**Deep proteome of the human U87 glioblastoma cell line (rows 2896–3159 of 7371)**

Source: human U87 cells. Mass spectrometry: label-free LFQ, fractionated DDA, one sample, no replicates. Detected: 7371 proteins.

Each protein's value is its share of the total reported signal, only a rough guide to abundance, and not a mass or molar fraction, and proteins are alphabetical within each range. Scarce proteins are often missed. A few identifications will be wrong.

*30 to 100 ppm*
gene name	protein name
ABRAXAS2	BRISC complex subunit Abraxas 2
ACBD5	Acyl-CoA-binding domain-containing protein 5
ACP2	Lysosomal acid phosphatase
AGO2	Protein argonaute-2
AIDA	Axin interactor, dorsalization-associated protein
AK6	Adenylate kinase isoenzyme 6
AKAP1	A-kinase anchor protein 1, mitochondrial
AKT2	non-specific serine/threonine protein kinase
AMDHD2	N-acetylglucosamine-6-phosphate deacetylase
AMPH	Amphiphysin
ANAPC1	Anaphase-promoting complex subunit 1
ANKMY2	Ankyrin repeat and MYND domain-containing protein 2
ANTXR2	Anthrax toxin receptor
APPL2	DCC-interacting protein 13-beta
ATG5	Autophagy protein 5
ATP6V0D2	V-type proton ATPase subunit d 2
AXL	Tyrosine-protein kinase receptor UFO
B7Z4U9	Calpastatin
B7Z6D1	DNA-directed RNA polymerase II subunit RPB3
BAG5	BAG family molecular chaperone regulator 5
BAIAP2L1	BAR/IMD domain-containing adapter protein 2-like 1
BCS1L	Mitochondrial chaperone BCS1
BRAT1	Integrator complex assembly factor BRAT1
BROX	BRO1 domain-containing protein BROX
C8orf82	UPF0598 protein C8orf82
CCDC25	Coiled-coil domain-containing protein 25
CCDC9	Coiled-coil domain-containing protein 9
CD47	Leukocyte surface antigen CD47
CDKN2AIP	CDKN2A-interacting protein
CEBPB	CCAAT/enhancer-binding protein beta
CEP41	Centrosomal protein of 41 kDa
CEP43	Centrosomal protein 43
CHMP1A	Charged multivesicular body protein 1a
CLCN7	H(+)/Cl(-) exchange transporter 7
CLNS1A	Methylosome subunit pICln
CMSS1	Protein CMSS1
COG1	Conserved oligomeric Golgi complex subunit 1
COMMD3-BMI1	Polycomb complex protein BMI-1
CPNE7	Copine-7
CSNK1E	Casein kinase I isoform epsilon
CTR9	RNA polymerase-associated protein CTR9 homolog
CTSC	Dipeptidyl peptidase 1
CTSS	Cathepsin S
CWC27	Spliceosome-associated protein CWC27 homolog
CWF19L1	CWF19-like protein 1
DARS2	Aspartate--tRNA ligase, mitochondrial
DCPS	m7GpppX diphosphatase
DCTN6	Dynactin subunit 6
DCUN1D1	DCN1-like protein 1
DDX10	Probable ATP-dependent RNA helicase DDX10
DDX51	ATP-dependent RNA helicase DDX51
DNAJB12	DnaJ homolog subfamily B member 12
DNAJB4	DnaJ homolog subfamily B member 4
DPY19L1	Protein C-mannosyl-transferase DPY19L1
DUS2	tRNA-dihydrouridine(20) synthase [NAD(P)+]-like
EIF4E2	Eukaryotic translation initiation factor 4E type 2
EIPR1	EARP and GARP complex-interacting protein 1
EMG1	Ribosomal RNA small subunit methyltransferase NEP1
EML3	Echinoderm microtubule-associated protein-like 3
ENDOD1	Endonuclease domain-containing 1 protein
FBXO22	F-box only protein 22
FMNL3	Formin-like protein 3
FRG1	Protein FRG1
GCC1	GRIP and coiled-coil domain-containing protein 1
GNAI3	Guanine nucleotide-binding protein G(i) subunit alpha-3
GRB10	Growth factor receptor-bound protein 10
GTF2E1	General transcription factor IIE subunit 1
HPF1	Histone PARylation factor 1
IMPDH1	Inosine-5'-monophosphate dehydrogenase 1
ISOC1	Isochorismatase domain-containing protein 1
ISOC2	Isochorismatase domain-containing protein 2
ITPRIP	Inositol 1,4,5-trisphosphate receptor-interacting protein
JMJD6	Bifunctional arginine demethylase and lysyl-hydroxylase JMJD6
KIF3B	Kinesin-like protein KIF3B
KNOP1	Lysine-rich nucleolar protein 1
LEMD3	Inner nuclear membrane protein Man1
LEO1	RNA polymerase-associated protein LEO1
LIMK2	Protein phosphatase 1 regulatory subunit 14
LOXL2	Lysyl oxidase homolog 2
LRRC15	Leucine-rich repeat-containing protein 15
LRSAM1	E3 ubiquitin-protein ligase LRSAM1
LSM14B	Protein LSM14 homolog B
MAD1L1	Mitotic spindle assembly checkpoint protein MAD1
MAPKAPK2	MAP kinase-activated protein kinase 2
MAPRE3	Microtubule-associated protein RP/EB family member 3
MECP2	Methyl-CpG-binding protein 2
MECR	Enoyl-[acyl-carrier-protein] reductase, mitochondrial
MFN2	Mitofusin-2
MKLN1	Muskelin
MMGT1	ER membrane protein complex subunit 5
MPI	Mannose-6-phosphate isomerase
MRPL24	Large ribosomal subunit protein uL24m
MRPL40	Large ribosomal subunit protein mL40
MRPL58	Large ribosomal subunit protein mL62
MRPS14	Small ribosomal subunit protein uS14m
MT-CO3	Cytochrome c oxidase subunit 3
MTPAP	Poly(A) RNA polymerase, mitochondrial
MVK	Mevalonate kinase
MYL9	Myosin regulatory light polypeptide 9
MYO1D	Unconventional myosin-Id
MYO6	Unconventional myosin-VI
NADK2	NAD kinase 2, mitochondrial
NBAS	NBAS subunit of NRZ tethering complex
NCOR2	Nuclear receptor corepressor 2
NDUFA3	NADH dehydrogenase [ubiquinone] 1 alpha subcomplex subunit 3
NDUFB3	NADH dehydrogenase [ubiquinone] 1 beta subcomplex subunit 3
NDUFB6	NADH dehydrogenase [ubiquinone] 1 beta subcomplex subunit 6
NHP2	H/ACA ribonucleoprotein complex subunit 2
NLE1	Notchless protein homolog 1
NOL8	Nucleolar protein 8
NQO2	Ribosyldihydronicotinamide dehydrogenase [quinone]
NRP1	Neuropilin-1
OCRL	Inositol polyphosphate 5-phosphatase OCRL
ODR4	Protein odr-4 homolog
OSBPL11	Oxysterol-binding protein-related protein 11
OTUD4	OTU domain-containing protein 4
PAFAH1B2	Platelet-activating factor acetylhydrolase IB subunit alpha2
PARD3	Partitioning defective 3 homolog
PDCD4	Programmed cell death protein 4
PEF1	Peflin
PHACTR4	Phosphatase and actin regulator 4
PIP4K2B	Phosphatidylinositol 5-phosphate 4-kinase type-2 beta
PLBD2	Putative phospholipase B-like 2
POLA2	DNA polymerase alpha subunit B
PPIG	Peptidyl-prolyl cis-trans isomerase G
PPWD1	Peptidylprolyl isomerase domain and WD repeat-containing protein 1
PRIM2	DNA primase large subunit
PSME4	Proteasome activator complex subunit 4
PSMG2	Proteasome assembly chaperone 2
PTP4A2	Protein tyrosine phosphatase type IVA 2
PUS1	tRNA pseudouridine synthase
RAB34	Ras-related protein Rab-34
RAB5B	Ras-related protein Rab-5B
RABEPK	Rab9 effector protein with kelch motifs
RBFOX2/RBFOX1	RNA binding protein fox-1 homolog 2
REPS1	RalBP1-associated Eps domain-containing protein 1
RFC1	Replication factor C subunit 1
RHOT1	Mitochondrial Rho GTPase
RING1	E3 ubiquitin-protein ligase RING1
RPAP1	RNA polymerase II-associated protein 1
RPL7L1	Ribosomal protein uL30-like
RRP8	Ribosomal RNA-processing protein 8
RWDD1	RWD domain-containing protein 1
SCAMP1	Secretory carrier-associated membrane protein 1
SDHC	Succinate dehydrogenase cytochrome b560 subunit, mitochondrial
SLC12A2	Solute carrier family 12 member 2
SLC38A2	Sodium-coupled neutral amino acid symporter 2
SMNDC1	Survival of motor neuron-related-splicing factor 30
SNAPIN	SNARE-associated protein Snapin
SNX8	Sorting nexin-8
SOAT1	Sterol O-acyltransferase 1
SPART	Spartin
SPTLC2	Serine palmitoyltransferase 2
SRA1	Steroid receptor RNA activator 1
SRPK2	SRSF protein kinase 2
STK24	Serine/threonine-protein kinase 24
STRN4	Striatin-4
SURF6	Surfeit locus protein 6
TBC1D2	TBC1 domain family member 2A
TFB1M	Dimethyladenosine transferase 1, mitochondrial
TGOLN2	Trans-Golgi network integral membrane protein 2
TIMM8A	Mitochondrial import inner membrane translocase subunit Tim8 A
TMEM192	Transmembrane protein 192
TMEM263	Transmembrane protein 263
TMF1	TATA element modulatory factor
TMUB1	Transmembrane and ubiquitin-like domain-containing protein 1
TOM1	Target of Myb1 membrane trafficking protein
TOM1L2	TOM1-like protein 2
TRAF2	TNF receptor-associated factor 2
TRAPPC8	Trafficking protein particle complex subunit 8
TSC2	Tuberin
TXLNG	Gamma-taxilin
TXNRD2	Thioredoxin reductase 2, mitochondrial
UBE2H	Ubiquitin-conjugating enzyme E2 H
UBR7	Putative E3 ubiquitin-protein ligase UBR7
UPF2	Regulator of nonsense transcripts 2
UQCC2	Ubiquinol-cytochrome c reductase complex assembly factor 2
USP4	Ubiquitin carboxyl-terminal hydrolase 4
UTP25	U3 small nucleolar RNA-associated protein 25 homolog
VAMP7	Vesicle-associated membrane protein 7
VPS33A	Vacuolar protein sorting-associated protein 33A
WAPL	Wings apart-like protein homolog
WDR33	pre-mRNA 3' end processing protein WDR33
WIZ	WIZ zinc finger

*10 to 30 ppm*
symbol	name
ACAD10	Acyl-CoA dehydrogenase family member 10
ACAP2	Arf-GAP with coiled-coil, ANK repeat and PH domain-containing protein 2
AP1AR	AP-1 complex-associated regulatory protein
APBB2	Amyloid beta precursor protein binding family B member 2
ARHGAP12	Rho GTPase-activating protein 12
ATG16L1	Autophagy-related protein 16-1
B4DHM5	Phosphoglycerate kinase
CC2D1B	Coiled-coil and C2 domain-containing protein 1B
CEP250	Centrosome-associated protein CEP250
CHAMP1	Chromosome alignment-maintaining phosphoprotein 1
COG3	Conserved oligomeric Golgi complex subunit 3
COX6A1	Cytochrome c oxidase subunit 6A1, mitochondrial
DBT	Lipoamide acyltransferase component of branched-chain alpha-keto acid dehydrogenase complex, mitochondrial
DDI2	Protein DDI1 homolog 2
DHX8	ATP-dependent RNA helicase DHX8
DNAJC1	DnaJ homolog subfamily C member 1
DTD1	D-aminoacyl-tRNA deacylase 1
EP400	E1A-binding protein p400
EPM2AIP1	EPM2A-interacting protein 1
FIG4	Polyphosphoinositide phosphatase
FXYD5	FXYD domain-containing ion transport regulator 5
GABPA	GA-binding protein alpha chain
GHITM	Growth hormone-inducible transmembrane protein
GSTM2	Glutathione S-transferase Mu 2
GTF2E2	Transcription initiation factor IIE subunit beta
HEXIM1	Protein HEXIM1
HLA-C	HLA class I histocompatibility antigen, C alpha chain
HLA-DPB1	HLA class II histocompatibility antigen, DP beta 1 chain
HTRA2	Serine protease HTRA2, mitochondrial
IFT25	Intraflagellar transport protein 25 homolog
IKBKB	Inhibitor of nuclear factor kappa-B kinase subunit beta
IL1RN	Interleukin-1 receptor antagonist protein
ISCU	Iron-sulfur cluster assembly enzyme ISCU
ITPRID2	Protein ITPRID2
KIAA2013	Uncharacterized protein KIAA2013
LCMT1	Leucine carboxyl methyltransferase 1
LPCAT1	Lysophosphatidylcholine acyltransferase 1
MID1	E3 ubiquitin-protein ligase Midline-1
MORC3	MORC family CW-type zinc finger protein 3
MRPS16	Small ribosomal subunit protein bS16m
NDC1	Nucleoporin NDC1
NOL11	Nucleolar protein 11
NOP16	Nucleolar protein 16
NOSIP	Nitric oxide synthase-interacting protein
NR3C1	Glucocorticoid receptor
NUP58	Nucleoporin p58/p45
PGM5	Phosphoglucomutase-like protein 5
PHAX	Phosphorylated adapter RNA export protein
PHIP	PH-interacting protein
PIR	Pirin
PITPNC1	Cytoplasmic phosphatidylinositol transfer protein 1
POLE4	DNA polymerase epsilon subunit 4
POLR1B	DNA-directed RNA polymerase I subunit RPA2
PSMF1	Proteasome inhibitor PI31 subunit
PSMG1	Proteasome assembly chaperone 1
PUM2	Pumilio homolog 2
RAP2C	Ras-related protein Rap-2c
RLIG1	RNA ligase 1
RRM2B	Ribonucleoside-diphosphate reductase subunit M2 B
SAP18	Histone deacetylase complex subunit SAP18
SH3D19	SH3 domain-containing protein 19
SNAP29	Synaptosomal-associated protein 29
SNRPE	Small nuclear ribonucleoprotein E
SPECC1	Cytospin-B
STAMBP	STAM-binding protein
TAOK1	Serine/threonine-protein kinase TAO1
TIMM8B	Mitochondrial import inner membrane translocase subunit Tim8 B
TRIM56	E3 ubiquitin-protein ligase TRIM56
TRMT61A	tRNA (adenine(58)-N(1))-methyltransferase catalytic subunit TRMT61A
TTI1	TELO2-interacting protein 1 homolog
TXN2	Thioredoxin, mitochondrial
UBXN6	UBX domain-containing protein 6
UNG	Uracil-DNA glycosylase
USP11	Ubiquitin carboxyl-terminal hydrolase 11
USP19	Ubiquitin carboxyl-terminal hydrolase
VIPAS39	Spermatogenesis-defective protein 39 homolog
VMP1	Vacuole membrane protein 1
VPS28	Vacuolar protein sorting-associated protein 28 homolog
VPS51	Vacuolar protein sorting-associated protein 51 homolog
WDR62	WD repeat-containing protein 62